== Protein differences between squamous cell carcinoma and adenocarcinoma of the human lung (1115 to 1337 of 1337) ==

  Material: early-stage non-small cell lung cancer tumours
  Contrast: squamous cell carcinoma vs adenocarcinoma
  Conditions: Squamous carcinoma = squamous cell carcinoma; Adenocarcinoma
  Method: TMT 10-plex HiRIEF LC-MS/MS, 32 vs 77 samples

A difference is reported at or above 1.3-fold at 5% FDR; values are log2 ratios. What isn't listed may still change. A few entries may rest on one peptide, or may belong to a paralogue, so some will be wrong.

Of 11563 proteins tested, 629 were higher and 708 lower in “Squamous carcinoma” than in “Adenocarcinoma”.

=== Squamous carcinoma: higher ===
  PTDSS1, Phosphatidylserine synthase 1 [+0.4, 29/32 agree, q=5e-11]
  GRHL1, Grainyhead-like protein 1 homolog [+0.4, 23/32 agree, q=0.0001]
  RIN1, Ras and Rab interactor 1 [+0.4, 26/32 agree, q=1e-05]
  USP31, Ubiquitin carboxyl-terminal hydrolase 31 [+0.4, 29/32 agree, q=3e-10]
  CTHRC1, Collagen triple helix repeat-containing protein 1 [+0.4, 24/32 agree, q=0.004]
  GRHL2, grainyhead like transcription factor 2 [+0.4, 23/32 agree, q=0.0006]
  ATP11B, Phospholipid-transporting ATPase IF [+0.4, 25/32 agree, q=4e-06]
  JPH1, Junctophilin-1 [+0.4, 23/32 agree, q=0.0004]
  ARID3A, AT-rich interactive domain-containing protein 3A [+0.4, 23/32 agree, q=6e-05]
  MALT1, MALT1 paracaspase [+0.4, 29/32 agree, q=5e-09]
  ANKRD11, Ankyrin repeat domain-containing protein 11 [+0.4, 28/32 agree, q=2e-05]
  PSME4, Proteasome activator complex subunit 4 [+0.4, 25/32 agree, q=1e-06]
  PRPF40B, pre-mRNA processing factor 40 homolog B [+0.4, 25/32 agree, q=0.002]
  ZMYM1, Zinc finger MYM-type protein 1 [+0.4, 25/32 agree, q=2e-07]
  PUS7, Pseudouridylate synthase 7 homolog [+0.4, 23/32 agree, q=0.0001]
  RCC2, Protein RCC2 [+0.4, 29/32 agree, q=1e-09]
  ESPL1, Separin [+0.4, 21/26 agree, q=7e-06]
  PRRC2B, proline rich coiled-coil 2B [+0.4, 26/32 agree, q=2e-09]
  R3HDM1, R3H domain-containing protein 1 [+0.4, 29/32 agree, q=2e-08]
  DDX21, Nucleolar RNA helicase 2 [+0.4, 26/32 agree, q=8e-05]
  PPP2R3B, Serine/threonine-protein phosphatase 2A regulatory subunit B'' subunit beta [+0.4, 25/32 agree, q=3e-07]
  EFNB1, Ephrin-B1 [+0.4, 24/32 agree, q=0.003]
  NPTXR, Neuronal pentraxin receptor [+0.4, 19/26 agree, q=0.005]
  WDR53, WD repeat-containing protein 53 [+0.4, 27/32 agree, q=1e-09]
  SLC7A5, Large neutral amino acids transporter small subunit 1 [+0.4, 25/32 agree, q=4e-05]
  HSPH1, Heat shock protein 105 kDa [+0.4, 26/32 agree, q=1e-05]
  HAT1, Histone acetyltransferase type B catalytic subunit [+0.4, 26/32 agree, q=8e-07]
  FLNA, filamin A [+0.4, 21/26 agree, q=0.002]
  TK1, Thymidine kinase, cytosolic [+0.4, 24/32 agree, q=0.0002]
  TEAD4, Transcriptional enhancer factor TEF-3 [+0.4, 20/26 agree, q=0.0006]
  CPXM1, Probable carboxypeptidase X1 [+0.4, 24/32 agree, q=0.004]
  INCENP, Inner centromere protein [+0.4, 24/32 agree, q=2e-05]
  COL22A1, Collagen alpha-1(XXII) chain [+0.4, 13/18 agree, q=0.002]
  CEBPZ, CCAAT/enhancer-binding protein zeta [+0.4, 24/32 agree, q=4e-06]
  RLF, Zinc finger protein Rlf [+0.4, 27/32 agree, q=1e-09]
  CENPN, Centromere protein N [+0.4, 27/32 agree, q=7e-06]
  TBL1XR1, F-box-like/WD repeat-containing protein TBL1XR1 [+0.4, 27/32 agree, q=2e-09]
  KNOP1, Lysine-rich nucleolar protein 1 [+0.4, 25/32 agree, q=4e-06]
  PRMT1, Protein arginine N-methyltransferase 1 [+0.4, 29/32 agree, q=3e-07]
  PIAS2, E3 SUMO-protein ligase PIAS2 [+0.4, 27/32 agree, q=7e-08]
  HOXB3, homeobox B3 [+0.4, 16/20 agree, q=0.007]
  MMP14, Matrix metalloproteinase-14 [+0.4, 26/32 agree, q=1e-07]
  RANBP1, Ran-specific GTPase-activating protein [+0.4, 26/32 agree, q=3e-07]
  NFIL3, Nuclear factor interleukin-3-regulated protein [+0.4, 29/32 agree, q=3e-08]
  NCS1, Neuronal calcium sensor 1 [+0.4, 27/32 agree, q=2e-05]
  DNAJC21, DnaJ heat shock protein family (Hsp40) member C21 [+0.4, 25/32 agree, q=0.001]
  MDN1, Midasin [+0.4, 27/32 agree, q=1e-08]
  ZSCAN5A, zinc finger and SCAN domain containing 5A [+0.4, 23/30 agree, q=7e-05]
  PHF6, PHD finger protein 6 [+0.4, 24/30 agree, q=2e-05]
  HSPBP1, Hsp70-binding protein 1 [+0.4, 25/32 agree, q=2e-08]
  SENP2, Sentrin-specific protease 2 [+0.4, 28/32 agree, q=2e-10]
  SPAST, Spastin [+0.4, 27/32 agree, q=1e-09]
  TLCD3A, TLC domain-containing protein 3A [+0.4, 23/32 agree, q=0.0002]
  TTC14, Tetratricopeptide repeat protein 14 [+0.4, 28/32 agree, q=2e-06]
  MAP7D3, MAP7 domain-containing protein 3 [+0.4, 27/32 agree, q=8e-07]
  KIF14, Kinesin-like protein KIF14 [+0.4, 26/32 agree, q=0.002]
  SDK2, Protein sidekick-2 [+0.4, 24/28 agree, q=0.0007]
  ZC3H13, Zinc finger CCCH domain-containing protein 13 [+0.4, 24/32 agree, q=0.003]
  ZNF292, Zinc finger protein 292 [+0.4, 26/32 agree, q=3e-08]
  DCAF16, DDB1- and CUL4-associated factor 16 [+0.4, 24/32 agree, q=3e-05]
  SYNGR1, Synaptogyrin-1 [+0.4, 30/32 agree, q=0.0001]
  XRCC3, DNA repair protein XRCC3 [+0.4, 22/26 agree, q=1e-05]
  GGH, Gamma-glutamyl hydrolase [+0.4, 24/32 agree, q=0.005]
  RBL1, Retinoblastoma-like protein 1 [+0.4, 24/32 agree, q=7e-05]
  HSPB1, Heat shock protein beta-1 [+0.4, 26/32 agree, q=0.0005]
  SLC30A4, Probable proton-coupled zinc antiporter SLC30A4 [+0.4, 15/20 agree, q=0.008]
  APOBEC3C, DNA dC->dU-editing enzyme APOBEC-3C [+0.4, 26/32 agree, q=0.0001]
  NCAPH2, non-SMC condensin II complex subunit H2 [+0.4, 27/32 agree, q=4e-07]
  NOC2L, Nucleolar complex protein 2 homolog [+0.4, 25/32 agree, q=2e-05]
  PLEKHA1, Pleckstrin homology domain-containing family A member 1 [+0.4, 24/32 agree, q=0.0002]
  KRI1, Protein KRI1 homolog [+0.4, 29/32 agree, q=2e-07]
  FEZ1, Fasciculation and elongation protein zeta-1 [+0.4, 21/28 agree, q=0.002]

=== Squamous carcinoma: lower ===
  TXNRD2, thioredoxin reductase 2 [-0.4, 31/32 agree, q=2e-06]
  TAPT1, Transmembrane anterior posterior transformation protein 1 homolog [-0.4, 28/32 agree, q=3e-06]
  ALDH7A1, Alpha-aminoadipic semialdehyde dehydrogenase [-0.4, 23/32 agree, q=0.0002]
  ABHD11, sn-1-specific diacylglycerol lipase ABHD11 [-0.4, 28/32 agree, q=2e-05]
  PARP3, Protein mono-ADP-ribosyltransferase PARP3 [-0.4, 27/30 agree, q=1e-06]
  SERPINB6, serpin family B member 6 [-0.4, 30/32 agree, q=7e-10]
  TKT, transketolase [-0.4, 20/22 agree, q=0.0001]
  CYP4V2, Cytochrome P450 4V2 [-0.4, 25/32 agree, q=0.0009]
  ENSP00000421315.2 [-0.4, 24/32 agree, q=0.04]
  ADAMTSL5, ADAMTS like 5 [-0.4, 16/16 agree, q=0.01]
  HSDL2, Hydroxysteroid dehydrogenase-like protein 2 [-0.4, 29/32 agree, q=8e-05]
  DHRS7B, dehydrogenase/reductase 7B [-0.4, 31/32 agree, q=3e-06]
  EFHD1, EF-hand domain-containing protein D1 [-0.4, 24/32 agree, q=0.01]
  AIFM2, Ferroptosis suppressor protein 1 [-0.4, 31/32 agree, q=2e-07]
  NR3C2, Mineralocorticoid receptor [-0.4, 20/28 agree, q=0.002]
  FITM2, Acyl-coenzyme A diphosphatase FITM2 [-0.4, 26/32 agree, q=1e-05]
  CCDC149, Coiled-coil domain-containing protein 149 [-0.4, 31/32 agree, q=1e-06]
  RAB25, Ras-related protein Rab-25 [-0.4, 29/32 agree, q=0.0001]
  MICAL2, [F-actin]-monooxygenase MICAL2 [-0.4, 14/20 agree, q=0.02]
  CD74, HLA class II histocompatibility antigen gamma chain [-0.4, 23/32 agree, q=0.001]
  LRBA, Lipopolysaccharide-responsive and beige-like anchor protein [-0.4, 27/30 agree, q=1e-05]
  CYTH1, cytohesin 1 [-0.4, 28/32 agree, q=3e-05]
  RAPH1, Ras-associated and pleckstrin homology domains-containing protein 1 [-0.4, 29/32 agree, q=1e-06]
  EPS8L2, Epidermal growth factor receptor kinase substrate 8-like protein 2 [-0.4, 26/32 agree, q=1e-05]
  ABHD17C, Alpha/beta hydrolase domain-containing protein 17C [-0.4, 29/32 agree, q=0.002]
  SLC35D2, Nucleotide sugar transporter SLC35D2 [-0.4, 24/30 agree, q=0.0007]
  B3GNT8, UDP-GlcNAc:betaGal beta-1,3-N-acetylglucosaminyltransferase 8 [-0.4, 22/28 agree, q=0.005]
  TREM1, Triggering receptor expressed on myeloid cells 1 [-0.4, 24/32 agree, q=0.003]
  RBPMS, RNA-binding protein with multiple splicing [-0.4, 28/32 agree, q=3e-05]
  FCGBP, IgGFc-binding protein [-0.4, 26/32 agree, q=0.03]
  CYB5R1, NADH-cytochrome b5 reductase 1 [-0.4, 26/32 agree, q=3e-06]
  GYG2, Glycogenin-2 [-0.4, 26/32 agree, q=0.001]
  AIFM1, Apoptosis-inducing factor 1, mitochondrial [-0.4, 32/32 agree, q=1e-08]
  NRP1, Neuropilin-1 [-0.4, 27/32 agree, q=1e-05]
  UNC93B1, Protein unc-93 homolog B1 [-0.4, 29/32 agree, q=2e-07]
  HMGB3, High mobility group protein B3 [-0.4, 24/32 agree, q=0.02]
  FHIT, Bis(5'-adenosyl)-triphosphatase [-0.4, 29/32 agree, q=9e-07]
  AK2, Adenylate kinase 2, mitochondrial [-0.4, 31/32 agree, q=3e-07]
  ANO9, Anoctamin-9 [-0.4, 31/32 agree, q=6e-06]
  FCHO2, F-BAR domain only protein 2 [-0.4, 31/32 agree, q=1e-09]
  YIPF2, Yip1 domain family member 2 [-0.4, 29/32 agree, q=7e-07]
  SPATA20, Spermatogenesis-associated protein 20 [-0.4, 25/32 agree, q=0.0003]
  ASPA, Aspartoacylase [-0.4, 24/32 agree, q=0.009]
  SEMA4G, Semaphorin-4G [-0.4, 20/26 agree, q=0.05]
  SLC38A10, Solute carrier family 38 member 10 [-0.4, 28/32 agree, q=3e-06]
  STBD1, Starch-binding domain-containing protein 1 [-0.4, 31/32 agree, q=2e-05]
  MICU1, mitochondrial calcium uptake 1 [-0.4, 31/32 agree, q=3e-07]
  MEGF9, Multiple epidermal growth factor-like domains protein 9 [-0.4, 28/32 agree, q=0.002]
  KRTCAP3, Keratinocyte-associated protein 3 [-0.4, 23/32 agree, q=0.0003]
  STK33, Serine/threonine-protein kinase 33 [-0.4, 29/32 agree, q=2e-05]
  SSC5D, Soluble scavenger receptor cysteine-rich domain-containing protein SSC5D [-0.4, 26/32 agree, q=0.001]
  CDS1, Phosphatidate cytidylyltransferase 1 [-0.4, 28/32 agree, q=0.0007]
  GSTT1, Glutathione S-transferase theta-1 [-0.4, 25/32 agree, q=0.03]
  PLAC9, placenta specific 9 [-0.4, 16/20 agree, q=0.02]
  ERICH5, Glutamate-rich protein 5 [-0.4, 25/32 agree, q=0.01]
  ZDHHC21, Palmitoyltransferase ZDHHC21 [-0.4, 26/30 agree, q=3e-05]
  AMIGO2, Amphoterin-induced protein 2 [-0.4, 27/32 agree, q=0.003]
  BTBD9, BTB/POZ domain-containing protein 9 [-0.4, 32/32 agree, q=2e-10]
  KIFC3, Kinesin-like protein KIFC3 [-0.4, 29/32 agree, q=1e-08]
  TENT5A, Terminal nucleotidyltransferase 5A [-0.4, 27/32 agree, q=0.0001]
  BOK, Bcl-2-related ovarian killer protein [-0.4, 29/32 agree, q=3e-07]
  ELAPOR1, Endosome/lysosome-associated apoptosis and autophagy regulator 1 [-0.4, 24/32 agree, q=0.04]
  DHRS7, Dehydrogenase/reductase SDR family member 7 [-0.4, 27/32 agree, q=9e-06]
  MFSD6, Major facilitator superfamily domain-containing protein 6 [-0.4, 25/32 agree, q=1e-05]
  ACCS, 1-aminocyclopropane-1-carboxylate synthase-like protein 1 [-0.4, 23/27 agree, q=0.004]
  ITGB6, integrin subunit beta 6 [-0.4, 25/32 agree, q=0.02]
  TMOD1, Tropomodulin-1 [-0.4, 24/32 agree, q=0.005]
  SHROOM1, Protein Shroom1 [-0.4, 28/32 agree, q=2e-06]
  VWA2, von Willebrand factor A domain-containing protein 2 [-0.4, 26/32 agree, q=0.001]
  B3GNT7, UDP-GlcNAc:betaGal beta-1,3-N-acetylglucosaminyltransferase 7 [-0.4, 29/32 agree, q=0.001]
  STK32C, Serine/threonine-protein kinase 32C [-0.4, 28/32 agree, q=6e-06]
  EXOC3L4, Exocyst complex component 3-like protein 4 [-0.4, 22/30 agree, q=0.02]
  MICU2, Calcium uptake protein 2, mitochondrial [-0.4, 31/32 agree, q=9e-07]
  LMO7, LIM domain 7 [-0.4, 27/32 agree, q=6e-06]
  TREML1, Trem-like transcript 1 protein [-0.4, 13/16 agree, q=0.03]
  AP1S3, AP-1 complex subunit sigma-3 [-0.4, 28/32 agree, q=0.0003]
  RASSF4, Ras association domain-containing protein 4 [-0.4, 29/32 agree, q=3e-06]
  ALDH3A2, Aldehyde dehydrogenase family 3 member A2 [-0.4, 28/32 agree, q=0.003]
  ZDHHC16, zinc finger DHHC-type containing 16 [-0.4, 16/18 agree, q=0.002]
  MTMR11, Myotubularin-related protein 11 [-0.4, 12/16 agree, q=0.02]
  S100B, Protein S100-B [-0.4, 24/32 agree, q=0.03]
  DLC1, Rho GTPase-activating protein 7 [-0.4, 27/32 agree, q=9e-06]
  RGS3, Regulator of G-protein signaling 3 [-0.4, 30/32 agree, q=2e-07]
  EPS8L1, Epidermal growth factor receptor kinase substrate 8-like protein 1 [-0.4, 23/32 agree, q=0.005]
  UBE2D4, Ubiquitin-conjugating enzyme E2 D4 [-0.4, 19/20 agree, q=4e-06]
  PCCB, Propionyl-CoA carboxylase beta chain, mitochondrial [-0.4, 29/32 agree, q=3e-05]
  AOX1, Aldehyde oxidase [-0.4, 27/32 agree, q=0.01]
  C1GALT1, Glycoprotein-N-acetylgalactosamine 3-beta-galactosyltransferase 1 [-0.4, 30/32 agree, q=3e-05]
  FZD5, Frizzled-5 [-0.4, 13/16 agree, q=0.005]
  ASS1, Argininosuccinate synthase [-0.4, 26/32 agree, q=0.02]
  H1-0, Histone H1.0 [-0.4, 29/32 agree, q=4e-05]
  TDRP, Testis development-related protein [-0.4, 27/32 agree, q=6e-05]
  SQOR, Sulfide:quinone oxidoreductase, mitochondrial [-0.4, 29/32 agree, q=4e-06]
  ENG, Endoglin [-0.4, 27/32 agree, q=3e-05]
  TMCO3, Transmembrane and coiled-coil domain-containing protein 3 [-0.4, 27/32 agree, q=0.0002]
  PCCA, Propionyl-CoA carboxylase alpha chain, mitochondrial [-0.4, 29/32 agree, q=7e-05]
  TMEM63C, Osmosensitive cation channel TMEM63C [-0.4, 27/32 agree, q=0.03]
  MCU, Calcium uniporter protein, mitochondrial [-0.4, 30/32 agree, q=3e-05]
  FCGRT, IgG receptor FcRn large subunit p51 [-0.4, 28/32 agree, q=1e-05]
  HYI, hydroxypyruvate isomerase (putative) [-0.4, 27/32 agree, q=0.0001]
  NTN4, Netrin-4 [-0.4, 23/32 agree, q=0.04]
  ACAA2, 3-ketoacyl-CoA thiolase, mitochondrial [-0.4, 26/32 agree, q=0.0002]
  ESAM, Endothelial cell-selective adhesion molecule [-0.4, 24/32 agree, q=0.002]
  NME3, Nucleoside diphosphate kinase 3 [-0.4, 28/32 agree, q=2e-06]
  SLC10A7, Sodium/bile acid cotransporter 7 [-0.4, 29/32 agree, q=1e-06]
  NPDC1, Neural proliferation differentiation and control protein 1 [-0.4, 22/28 agree, q=0.006]
  SLC25A16, Solute carrier family 25 member 16 [-0.4, 31/32 agree, q=4e-08]
  BPNT1, 3'(2'),5'-bisphosphate nucleotidase 1 [-0.4, 31/32 agree, q=1e-07]
  STK39, STE20/SPS1-related proline-alanine-rich protein kinase [-0.4, 30/32 agree, q=2e-05]
  SLC12A2, Solute carrier family 12 member 2 [-0.4, 26/32 agree, q=0.003]
  CLN3, CLN3, battenin [-0.4, 27/32 agree, q=0.0003]
  KLC4, Kinesin light chain 4 [-0.4, 28/32 agree, q=1e-05]
  HPCAL1, Hippocalcin-like protein 1 [-0.4, 31/32 agree, q=1e-09]
  TGOLN2, Trans-Golgi network integral membrane protein 2 [-0.4, 25/32 agree, q=1e-05]
  CASP10, Caspase-10 [-0.4, 28/32 agree, q=9e-05]
  DPT, Dermatopontin [-0.4, 23/32 agree, q=0.004]
  PUDP, Pseudouridine-5'-phosphatase [-0.4, 28/32 agree, q=1e-05]
  ANXA5, Annexin A5 [-0.4, 27/32 agree, q=2e-06]
  MPC2, mitochondrial pyruvate carrier 2 [-0.4, 32/32 agree, q=4e-09]
  ST6GALNAC4, ST6 N-acetylgalactosaminide alpha-2,6-sialyltransferase 4 [-0.4, 27/30 agree, q=7e-05]
  PREX2, Phosphatidylinositol 3,4,5-trisphosphate-dependent Rac exchanger 2 protein [-0.4, 25/32 agree, q=0.003]
  OTULINL, Inactive ubiquitin thioesterase OTULINL [-0.4, 29/32 agree, q=0.0002]
  PDE1B, phosphodiesterase 1B [-0.4, 24/30 agree, q=0.008]
  GK2, Glycerol kinase 2 [-0.4, 20/22 agree, q=0.007]
  SLC35A1, CMP-sialic acid transporter [-0.4, 26/32 agree, q=0.0002]
  SLC39A8, solute carrier family 39 member 8 [-0.4, 25/32 agree, q=0.0001]
  KIT, KIT proto-oncogene receptor tyrosine kinase [-0.4, 26/32 agree, q=0.02]
  HEXB, Beta-hexosaminidase subunit beta [-0.4, 28/32 agree, q=3e-06]
  TP53I3, Quinone oxidoreductase PIG3 [-0.4, 29/32 agree, q=5e-05]
  CACFD1, Calcium channel flower homolog [-0.4, 18/18 agree, q=0.0002]
  HLA-DQA1, HLA class II histocompatibility antigen, DQ alpha 1 chain [-0.4, 24/32 agree, q=0.03]
  GNPNAT1, Glucosamine 6-phosphate N-acetyltransferase [-0.4, 27/32 agree, q=0.0002]
  TEC, Tyrosine-protein kinase Tec [-0.4, 31/32 agree, q=2e-09]
  TMEM179B, Transmembrane protein 179B [-0.4, 27/32 agree, q=1e-05]
  TSPAN4, tetraspanin 4 [-0.4, 26/32 agree, q=0.0001]
  SPP2, Secreted phosphoprotein 24 [-0.4, 27/32 agree, q=0.03]
  ACSS2, Acetyl-coenzyme A synthetase, cytoplasmic [-0.4, 28/32 agree, q=0.0006]
  GSTM5, Glutathione S-transferase Mu 5 [-0.4, 25/32 agree, q=0.007]
  ABCD3, ATP-binding cassette sub-family D member 3 [-0.4, 30/32 agree, q=2e-05]
  PTTG1IP, PTTG1 interacting protein [-0.4, 26/32 agree, q=0.0002]
  IMUP, Immortalization up-regulated protein [-0.4, 16/20 agree, q=0.03]
  ANK2, ankyrin 2 [-0.4, 16/22 agree, q=0.005]
  TMEM192, Transmembrane protein 192 [-0.4, 30/32 agree, q=3e-07]
  SH3RF1, E3 ubiquitin-protein ligase SH3RF1 [-0.4, 30/32 agree, q=1e-05]
  HSD3B7, 3 beta-hydroxysteroid dehydrogenase type 7 [-0.4, 31/32 agree, q=2e-06]
  SLC50A1, Sugar transporter SWEET1 [-0.4, 24/30 agree, q=0.008]
  MINDY1, Ubiquitin carboxyl-terminal hydrolase MINDY-1 [-0.4, 27/32 agree, q=5e-06]
  GLUD2, Glutamate dehydrogenase 2, mitochondrial [-0.4, 29/32 agree, q=0.01]
  DUSP6, Dual specificity protein phosphatase 6 [-0.4, 26/32 agree, q=0.02]
  TMEM106B, Transmembrane protein 106B [-0.4, 29/32 agree, q=5e-06]
  GTF2IRD2, General transcription factor II-I repeat domain-containing protein 2A [-0.4, 28/32 agree, q=3e-06]